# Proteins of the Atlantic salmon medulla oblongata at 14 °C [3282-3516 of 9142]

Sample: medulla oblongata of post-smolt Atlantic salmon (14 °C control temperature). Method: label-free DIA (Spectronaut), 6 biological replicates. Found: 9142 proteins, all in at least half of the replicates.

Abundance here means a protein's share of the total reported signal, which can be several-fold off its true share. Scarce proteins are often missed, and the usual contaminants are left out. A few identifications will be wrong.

rank,gene_name,protein_id,protein,share (ppm),seen_in
3282,vps52,A0A1S3PYH3,Vacuolar protein sorting-associated protein 52 homolog,20,6/6
3283,RD23A,B5X4K8,UV excision repair protein RAD23,20,6/6
3284,LOC106565909,A0A1S3LE13,Multifunctional fusion protein,20,6/6
3285,LOC106575368,A0A1S3MVT8,Transformer-2 protein homolog beta-like,20,6/6
3286,LOC106565798,A0A1S3LCY3,Cadherin-4-like isoform X1,20,6/6
3287,asmtl,A0A1S3PL08,N-acetylserotonin O-methyltransferase-like protein isoform X1,20,6/6
3288,LOC106580415,A0A1S3NNZ6,Synaptic vesicle glycoprotein 2C-like isoform X1,20,6/6
3289,LOC106572986,A0A1S3MIZ2,Secretagogin,20,6/6
3290,LOC106604153,A0A1S3RQQ6,neuroblast differentiation-associated protein AHNAK-like,20,6/6
3291,LOC106609967,A0A1S3SJJ6,Ribosomal protein S6 kinase,20,6/6
3292,LOC106604152,A0A1S3RNZ2,Annexin,20,6/6
3293,LOC106602516,A0A1S3RFL1,Ubiquitin-like modifier-activating enzyme 6,20,6/6
3294,LOC106593873,A0A1S3QMX4,Ryanodine receptor 2-like,20,6/6
3295,LOC106593274,A0A1S3QL47,Dynamin-2-like,20,6/6
3296,TP4A2,B5X2I4,Tyrosine phosphatase type IVA 2,20,6/6
3297,LOC106582025,A0A1S3NY15,Rho guanine nucleotide exchange factor 7-like isoform X2,20,6/6
3298,LOC106588346,A0A1S3PZR7,RNA helicase,20,6/6
3299,LOC106587750,A0A1S3PVX2,Tumor suppressor p53-binding protein 1-like,20,6/6
3300,LOC106590340,A0A1S3QBC4,Vesicle-associated membrane protein-associated protein A-like isoform X1,20,6/6
3301,DERL1,B5X336,Derlin,20,6/6
3302,LOC106584151,A0A1S3PA96,Prolactin regulatory element-binding protein-like isoform X2,20,6/6
3303,LOC106609605,A0A1S3SI74,Exocyst complex component Sec8,20,6/6
3304,ckm1,B5DGN9,creatine kinase,20,6/6
3305,LOC106605012,A0A1S3RTR9,inositol-polyphosphate 5-phosphatase,20,6/6
3306,LOC106605920,A0A1S3RYT8,Complement C4-like,20,6/6
3307,LOC106596019,A0A1S3QRY8,Lethal(2) giant larvae protein homolog 1-like,20,6/6
3308,HBS1L,B5X3F5,HBS1-like protein,20,6/6
3309,LOC106591788,A0A1S3QEX0,Cartilage acidic protein 1-like isoform X1,20,6/6
3310,LOC106566795,A0A1S3LI96,Oxysterol-binding protein,20,6/6
3311,adar,A0A1S3RYS3,Double-stranded RNA-specific adenosine deaminase,20,6/6
3312,LOC106587688,A0A1S3PX29,Cell surface glycoprotein 1-like,20,6/6
3313,LOC100136385,Q7ZYV6,Hyperosmotic glycine rich protein,20,6/6
3314,LOC106608118,A0A1S3SAE0,non-specific serine/threonine protein kinase,20,6/6
3315,tm205,B5XBK6,Transmembrane protein 205,20,6/6
3316,LOC106586164,A0A1S3PMK9,Striatin-like isoform X1,20,6/6
3317,LOC106583020,A0A1S3P3N0,protein-tyrosine-phosphatase,20,6/6
3318,LOC106571088,A0A1S3M8E6,Protein farnesyltransferase subunit beta,20,6/6
3319,LOC106578745,A0A1S3ND03,Nidogen-1-like isoform X1,20,6/6
3320,LOC106610975,A0A1S3SPD2,Protein phosphatase 1A-like isoform X1,20,6/6
3321,LOC106586922,A0A1S3PR15,DnaJ homolog subfamily B member 6-like,20,6/6
3322,POB,B5XEZ5,ER membrane protein complex subunit 3,20,6/6
3323,LOC106568444,A0A1S3LTE0,"GTP:AMP phosphotransferase AK3, mitochondrial",20,6/6
3324,LOC106570531,A0A1S3M5V0,Transformer-2 protein homolog alpha-like,20,6/6
3325,LOC106568188,A0A1S3LSD3,Glycolipid transfer protein-like,20,6/6
3326,tsg101,A0A1S3KL34,Tumor susceptibility gene 101 protein,20,6/6
3327,LOC106610364,A0A1S3SLF4,Uncharacterized protein LOC106610364,20,5/6
3328,LOC100196534,A0A1S3MVB3,N-chimaerin isoform X1,20,6/6
3329,pnpt1,A0A1S3N4U0,polyribonucleotide nucleotidyltransferase,20,6/6
3330,tapbp,Q0ZHH3,TAP binding protein isoform X1,20,6/6
3331,LOC106572607,A0A1S3MH50,Ganglioside-induced differentiation-associated protein 1-like 1,20,6/6
3332,LOC106606097,A0A1S3S0N2,RNA-binding protein cabeza-like,20,6/6
3333,LOC106603118,A0A1S3RJ29,Spectrin beta chain,20,6/6
3334,kif3a,A0A1S3RQZ5,Kinesin-like protein,20,6/6
3335,LOC106590188,A0A1S3Q8X1,Leucine zipper transcription factor-like protein 1,20,6/6
3336,LOC106601531,A0A1S3RA73,Liprin-alpha-3-like,20,6/6
3337,hoga1,A0A1S3QEI5,"4-hydroxy-2-oxoglutarate aldolase, mitochondrial",20,6/6
3338,LOC106570530,A0A1S3M5U5,MAGUK p55 subfamily member 6-like isoform X1,20,6/6
3339,LOC106577069,A0A1S3N449,Phytanoyl-CoA hydroxylase-interacting protein-like isoform X1,20,6/6
3340,LOC106588347,A0A1S3PYD0,Protein AF1q,20,6/6
3341,LOC106567662,A0A1S3LNX7,Syntaxin-1A isoform X1,20,6/6
3342,LOC106610807,A0A1S3SNG0,"Hydroxymethylglutaryl-CoA lyase, mitochondrial",20,6/6
3343,LOC106576818,A0A1S3N2L7,Sorbin and SH3 domain-containing protein 1-like,20,6/6
3344,adap1,A0A1S3Q3W4,Arf-GAP with dual PH domain-containing protein 1 isoform X1,20,6/6
3345,LOC106604595,A0A1S3RRH9,Nucleophosmin,20,6/6
3346,LOC106602291,A0A1S3SLA8,Bifunctional 3'-phosphoadenosine 5'-phosphosulfate synthase 1-like,20,6/6
3347,fto,A0A1S3PVE1,Alpha-ketoglutarate-dependent dioxygenase FTO,20,6/6
3348,CPSF5,B5XB14,Cleavage and polyadenylation specificity factor subunit 5,20,6/6
3349,LOC100380683,A0A1S3KNK6,Synaptic vesicle glycoprotein 2B,20,6/6
3350,WDR68,B5X363,DDB1- and CUL4-associated factor 7-like,20,6/6
3351,LOC106611228,A0A1S3SQS4,Sorting nexin,20,6/6
3352,LOC106584155,A0A1S3PAB8,Volume-regulated anion channel subunit LRRC8D-like isoform X1,20,6/6
3353,eef1e1,A0A1S3Q999,Eukaryotic translation elongation factor 1 epsilon-1,20,6/6
3354,dhx9,A0A1S3R2Q4,RNA helicase,20,6/6
3355,LOC106601422,A0A1S3RBI7,THO complex subunit 4-like isoform X1,20,6/6
3356,SGTA,B5X4G2,Small glutamine-rich tetratricopeptide repeat-containing protein A,20,6/6
3357,PPGB,B5X2W5,Carboxypeptidase,20,6/6
3358,LOC106582181,A0A1S3NYL5,Translationally-controlled tumor protein homolog isoform X2,20,6/6
3359,LOC106579615,A0A1S3NIF5,Polyadenylate-binding protein 2-like isoform X1,20,6/6
3360,DLRB2,B5XG89,Dynein light chain roadblock,20,6/6
3361,LOC106571112,A0A1S3M7W0,non-specific serine/threonine protein kinase,20,6/6
3362,LOC100286412,A0A1S3N023,Laminin subunit beta-1,20,6/6
3363,LOC106582242,A0A1S3NYX7,Interferon-induced guanylate-binding protein 1-like,19,6/6
3364,LOC106561144,A0A1S3KPM2,Repulsive guidance molecule A-like,19,6/6
3365,UBE2H,C0H938,Ubiquitin-conjugating enzyme E2 H,19,6/6
3366,LOC106571328,A0A1S3M974,E3 UFM1-protein ligase 1,19,6/6
3367,LOC106576077,A0A1S3MZB9,"Single-stranded DNA-binding protein, mitochondrial-like isoform X1",19,6/6
3368,LOC106580830,A0A1S3NRA5,Numb-like protein isoform X1,19,6/6
3369,LOC106592084,A0A1S3QFS6,Uncharacterized protein LOC106592084,19,6/6
3370,chordc1,A0A1S3QGB6,Cysteine and histidine-rich domain-containing protein 1 isoform X1,19,6/6
3371,LOC106560396,A0A1S3KJI3,Tensin-3-like,19,5/6
3372,LOC106561606,A0A1S3KSB8,Cytoskeleton-associated protein 5-like isoform X1,19,6/6
3373,LOC106570805,A0A1S3M6J9,"Frataxin, mitochondrial",19,6/6
3374,aqr,A0A1S3RB02,Intron-binding protein aquarius,19,6/6
3375,LOC106589439,A0A1S3Q4I2,Tubulin-specific chaperone C-like,19,6/6
3376,LOC106601544,A0A1S3RAB6,ER membrane protein complex subunit 10-like,19,6/6
3377,LOC106579341,A0A1S3NHJ6,SRC kinase signaling inhibitor 1-like isoform X1,19,6/6
3378,LOC106581356,A0A1S3NUB3,Calcium-binding protein 39,19,6/6
3379,LOC100136508,A8QKW3,Ubiquitin-conjugating enzyme E2 variant 1,19,6/6
3380,LOC106586372,A0A1S3PN48,Splicing factor 3B subunit 1 isoform X1,19,6/6
3381,LOC106585293,A0A1S3PGV4,Vacuolar protein sorting-associated protein 33A-like,19,6/6
3382,LOC106574421,A0A1S3MRF8,Gamma-aminobutyric acid receptor subunit beta-3-like isoform X1,19,6/6
3383,LOC106576424,A0A1S3N0W7,Myotrophin,19,6/6
3384,LOC106570447,A0A1S3M5C9,Gamma-aminobutyric acid type B receptor subunit 2-like isoform X1,19,6/6
3385,LOC106606355,A0A1S3S0L6,Dual specificity mitogen-activated protein kinase kinase 6-like,19,6/6
3386,LOC106572516,A0A1S3MGB0,Transcription factor CP2 isoform X1,19,6/6
3387,pgm2l1,A0A1S3SXH9,"phosphoglucomutase (alpha-D-glucose-1,6-bisphosphate-dependent)",19,6/6
3388,LOC106607601,A0A1S3S749,"Axin interactor, dorsalization-associated protein isoform X1",19,6/6
3389,RL7A,B5DGW5,60S ribosomal protein L7a,19,6/6
3390,LOC106587190,A0A1S3PSU8,Synaptic vesicle membrane protein VAT-1 homolog-like,19,6/6
3391,LOC106580341,A0A1S3NMS3,Ankyrin-1-like isoform X1,19,6/6
3392,ap2s1,A0A1S3SX49,AP complex subunit sigma,19,6/6
3393,LOC106601502,A0A1S3RAP9,Growth arrest-specific protein 7-like isoform X1,19,6/6
3394,GBRAP,B9EN54,Gamma-aminobutyric acid receptor-associated protein,19,6/6
3395,LOC106566329,A0A1S3LFJ6,Synaptophysin-like,19,6/6
3396,LOC106561324,A0A1S3KPS1,non-specific serine/threonine protein kinase,19,6/6
3397,LOC106581673,A0A1S3NVB6,COP9 signalosome complex subunit 8,19,6/6
3398,pepe,A0A1S3PSC8,Alpha-aspartyl dipeptidase isoform X1,19,6/6
3399,LOC106561714,A0A1S3KRS7,Caprin-1-like isoform X1,19,6/6
3400,BCCIP,B5X3M0,Protein BCCIP homolog,19,6/6
3401,RDH14,B5X4P3,Retinol dehydrogenase 14,19,6/6
3402,LOC106567505,A0A1S3LMS4,Gamma-aminobutyric acid receptor subunit alpha-1-like isoform X1,19,6/6
3403,chp1,A0A1S3SR47,Calcineurin B homologous protein 1 isoform X1,19,6/6
3404,LOC106580166,A0A1S3NLV9,G kinase-anchoring protein 1-like,19,4/6
3405,rab1a,A0A1S3L1T6,Ras-related protein Rab-1A isoform X1,19,6/6
3406,LOC106580858,A0A1S3NRJ4,WD repeat-containing protein 20-like isoform X1,19,6/6
3407,LOC100286439,A0A1S3Q0H5,Stromal membrane-associated protein 1,19,6/6
3408,LOC106578897,A0A1S3NDX2,Lethal(2) giant larvae protein homolog 2-like,19,6/6
3409,LOC106572399,A0A1S3MFY8,Cell division control protein 42 homolog,19,6/6
3410,LOC106575904,A0A1S3MY51,Charged multivesicular body protein 2b-like,19,6/6
3411,LOC106610238,A0A1S3SKR6,ELMO domain-containing protein 2-like,19,6/6
3412,LOC106560379,A0A1S3KJ30,GDP-L-fucose synthase,19,6/6
3413,NDRG3,C0HAT8,NDRG3,19,6/6
3414,LOC106594265,A0A1S3QM13,Receptor-type tyrosine-protein phosphatase epsilon-like,19,6/6
3415,UEVLD,B5X3I4,Ubiquitin-conjugating enzyme E2 variant 3,19,6/6
3416,LOC106593400,A0A1S3QKC0,Ryanodine receptor 2-like,19,6/6
3417,LOC106611593,A0A1S3SSX7,TBC1 domain family member 9B-like isoform X1,19,6/6
3418,LOC106586256,A0A1S3PM83,Disintegrin and metalloproteinase domain-containing protein 23-like isoform X1,19,6/6
3419,LOC106561104,A0A1S3KND4,Contactin-associated protein-like 4,19,6/6
3420,PPM1K,C0H9X8,"Phosphatase 1K, mitochondrial",19,6/6
3421,LOC106590610,A0A1S3QB94,T-complex protein 1 subunit epsilon,19,6/6
3422,LOC106583332,A0A1S3P5P1,ADP-ribosylation factor GTPase-activating protein 1-like isoform X1,19,6/6
3423,LOC106596430,A0A1S3QT79,Guanine nucleotide-binding protein G(Olf) subunit alpha-like,19,6/6
3424,ARD1H,B9ELK7,N-terminal amino-acid N(alpha)-acetyltransferase NatA,19,6/6
3425,LOC100136429,A0A1S3L0W9,Very low-density lipoprotein receptor isoform X1,19,6/6
3426,LOC106584358,A0A1S3PBV3,Tetratricopeptide repeat protein 39C isoform X1,19,6/6
3427,coasy,A0A1S3NFG7,Bifunctional coenzyme A synthase isoform X1,19,6/6
3428,LOC100194731,A0A1S3S526,Amine oxidase,19,6/6
3429,LOC100380721,A0A1S3T3V3,Mitofusin-1 isoform X1,19,6/6
3430,LOC106578510,A0A1S3NBN0,Uncharacterized protein palmdb isoform X1,19,6/6
3431,scn4b,A0A1S3SZ89,Sodium channel subunit beta-4 isoform X1,19,6/6
3432,nubp2,A0A1S3NGF5,Cytosolic Fe-S cluster assembly factor nubp2,19,6/6
3433,THUM3,B5X4K6,THUMP domain-containing protein 3,19,6/6
3434,stam,A0A1S3M0Z4,Signal transducing adapter molecule 1,19,6/6
3435,LOC106582863,A0A1S3P2M8,"Inositol 1,4,5-trisphosphate receptor",19,6/6
3436,CRHBP,C0HB23,Corticotropin-releasing factor-binding protein,19,6/6
3437,LOC106585677,A0A1S3PIY8,Small G protein signaling modulator 1-like isoform X1,19,6/6
3438,LOC106611695,A0A1S3STI0,Solute carrier family 25 member 51-like,19,6/6
3439,LOC106601408,A0A1S3R9P5,Neuronal pentraxin-1-like,19,6/6
3440,atat1,A0A1S3Q2S9,Alpha-tubulin N-acetyltransferase 1,19,6/6
3441,RANG,B9EPI2,Ran-specific GTPase-activating protein,19,6/6
3442,LOC106585138,A0A1S3PFT6,non-specific serine/threonine protein kinase,19,6/6
3443,LOC106588673,A0A1S3Q0B3,3-oxoacyl-[acyl-carrier-protein] synthase,19,6/6
3444,LOC106570672,A0A1S3M5S8,Syntaxin-12-like,19,6/6
3445,LOC106585225,A0A1S3PGC3,3-oxoacyl-[acyl-carrier-protein] reductase FabG-like,19,6/6
3446,ZN706,C0H7U5,Zinc finger protein 706,19,6/6
3447,LOC106599284,A0A1S3R2F7,Collagen alpha-1(XVIII) chain-like isoform X1,19,5/6
3448,postn,A0A1S3L2U4,periostin,19,6/6
3449,amdhd2,A0A1S3R756,N-acetylglucosamine-6-phosphate deacetylase,19,6/6
3450,COPB,B5X3S5,Coatomer subunit beta,19,6/6
3451,mrps10,A0A1S3S9W5,"28S ribosomal protein S10, mitochondrial",19,6/6
3452,LOC106603518,A0A1S3RKK5,Clathrin heavy chain,19,6/6
3453,LOC106578560,A0A1S3NC39,Kinesin-like protein,19,6/6
3454,LOC106588432,A0A1S3PYV6,Glyceraldehyde-3-phosphate dehydrogenase,19,6/6
3455,LOC106582298,A0A1S3NZB0,Ankyrin repeat and MYND domain-containing protein 2-like,19,6/6
3456,LOC106571480,A0A1S3MAL4,WD repeat-containing protein 26 isoform X1,19,6/6
3457,LOC106567067,A0A1S3LKA5,Chromobox protein homolog 5-like,19,6/6
3458,LOC106563438,A0A1S3L0Y4,WD repeat-containing protein 44,19,6/6
3459,LOC100380863,A0A1S3Q276,SLIT-ROBO Rho GTPase-activating protein 3 isoform X1,19,6/6
3460,sepsecs,A0A1S3SF43,O-phosphoseryl-tRNA(Sec) selenium transferase,19,6/6
3461,LCMT1,B5XFK5,Leucine carboxyl methyltransferase 1,19,6/6
3462,pfdn2,A0A1S3N9J0,Prefoldin subunit 2 isoform X1,19,6/6
3463,fundc2,A0A1S3L113,FUN14 domain-containing protein 2,19,6/6
3464,LOC106589391,A0A1S3Q471,Xaa-Pro aminopeptidase 1-like,19,6/6
3465,LOC106565107,A0A1S3LA11,Prosaposin receptor GPR37L1-like isoform X1,19,6/6
3466,LOC106565061,A0A1S3L866,Dystroglycan 1,19,6/6
3467,LOC106564681,A0A1S3L5X9,Myosin-10-like isoform X1,19,6/6
3468,LOC106582941,A0A1S3P3D8,Calcium-dependent secretion activator 1-like,19,6/6
3469,LOC106584398,A0A1S3PCD0,Secretory carrier-associated membrane protein,19,6/6
3470,ANXA4,B5XEI6,Annexin,19,6/6
3471,LOC106575483,A0A1S3MXJ7,Paralemmin-1-like,19,6/6
3472,LOC106613122,A0A1S3T1U3,Secretogranin-2-like,19,6/6
3473,aadat,A0A1S3SDY0,"Kynurenine/alpha-aminoadipate aminotransferase, mitochondrial",19,6/6
3474,LOC106567659,A0A1S3LQ29,Opioid-binding protein/cell adhesion molecule homolog,19,6/6
3475,LOC106567775,A0A1S3LQW2,Immunoglobulin-binding protein 1-like isoform X1,19,6/6
3476,LOC106603536,A0A1S3RM05,Microtubule-associated protein 6 homolog isoform X1,19,6/6
3477,LOC106600890,A0A1S3R6X4,Cathepsin D,19,6/6
3478,LOC106606772,A0A1S3S2I8,Long-chain fatty acid transport protein 1-like,19,6/6
3479,LOC106581121,A0A1S3NSH8,Uncharacterized protein isoform X1,19,6/6
3480,M6PBP,C0H9U9,Perilipin,19,6/6
3481,LOC106608207,A0A1S3SAY0,Sodium/potassium/calcium exchanger 4-like isoform X1,19,6/6
3482,LOC106571069,A0A1S3M7J8,Regulator of G-protein signaling 6-like,19,6/6
3483,psmb7,A0A1S3M7H0,Proteasome subunit beta,19,6/6
3484,LOC106609014,A0A1S3SEN9,Vang-like protein,19,6/6
3485,rbm45,A0A1S3MU34,RNA-binding protein 45,19,6/6
3486,LOC106563994,A0A1S3L396,Protein kinase C beta type-like,19,6/6
3487,mcu,A0A1S3QKG0,Calcium uniporter protein,19,6/6
3488,LOC106601254,A0A1S3R9J3,Protein TANC2-like isoform X1,19,6/6
3489,scamp2,A0A1S3KM47,Secretory carrier-associated membrane protein,19,6/6
3490,LOC106587741,O73931,U2 small nuclear ribonucleoprotein A'-like,19,6/6
3491,ENO3,B5DGQ7,Beta-enolase,19,6/6
3492,LOC106579449,A0A1S3NHA5,GRAM domain-containing protein 1C-like,19,6/6
3493,LOC106562963,A0A1S3KXX0,Formin-binding protein 1-like isoform X1,19,6/6
3494,LOC106612717,A0A1S3SZ80,Leucine-rich repeat and fibronectin type III domain-containing protein 1-like protein isoform X1,19,6/6
3495,LOC106607860,A0A1S3S8V3,Epoxide hydrolase 1,19,6/6
3496,LOC106606286,A0A1S3S0W9,Brain-specific angiogenesis inhibitor 1-associated protein 2,19,6/6
3497,LOC106573328,A0A1S3MKT3,Protein TSSC1-like isoform X1,19,6/6
3498,odr4,A0A1S3LWJ9,Protein odr-4 homolog,19,6/6
3499,LOC106613368,A0A1S3T330,Alpha-soluble NSF attachment protein,19,6/6
3500,LOC106572338,A0A1S3MF97,small monomeric GTPase,19,6/6
3501,LOC106578663,A0A1S3NCL9,Protein CDV3 homolog,19,6/6
3502,LOC106588067,A0A1S3PYD2,RNA-binding protein NOB1,19,6/6
3503,emb,A0A1S3NKX3,Embigin isoform X1,19,6/6
3504,LOC106594301,A0A1S3QME6,ADP-ribosylation factor GTPase-activating protein 2-like isoform X1,19,6/6
3505,LOC100380696,A0A1S3MX85,Fibronectin,19,6/6
3506,LOC106601742,A0A1S3RCI4,Ribonucloprotein,19,6/6
3507,LOC106560266,A0A1S3KIM4,Sec1 family domain-containing protein 2-like,19,6/6
3508,LOC106590274,A0A1S3Q9B2,Microtubule-associated protein,19,6/6
3509,ASNS,B5X2U4,Asparagine synthetase [glutamine-hydrolyzing],19,6/6
3510,LOC106599485,A0A1S3R3C6,WD repeat-containing protein 37 isoform X1,18,6/6
3511,LOC106564132,A0A1S3L3T5,Lysosomal alpha-glucosidase-like,18,6/6
3512,LOC106612869,A0A1S3T020,Arfaptin-2-like isoform X1,18,6/6
3513,LOC106590186,A0A1S3Q8S9,DnaJ homolog subfamily C member 13-like isoform X1,18,6/6
3514,LOC106583412,A0A1S3P5Y4,protein-tyrosine-phosphatase,18,6/6
3515,LOC106586238,A0A1S3PM57,Obg-like ATPase 1,18,6/6
3516,LOC106603716,A0A1S3RN14,Cullin-5-like isoform X1,18,6/6